VOC family protein (PA14_09780), Pseudomonas aeruginosa

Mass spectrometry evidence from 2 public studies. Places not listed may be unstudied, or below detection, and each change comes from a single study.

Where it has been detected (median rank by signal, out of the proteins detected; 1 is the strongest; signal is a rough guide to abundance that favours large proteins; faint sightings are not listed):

• pellicle biofilm [rank 690 of 1800 (1 study)]
• cultured cells [rank 2500 of 4400 (1 study)]

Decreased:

• Pseudomonas aeruginosa UCBPP-PA14 cells in MOPS minimal medium; nutrient-replete growth vs 48 h nitrogen starvation: 2.8-fold (n=4)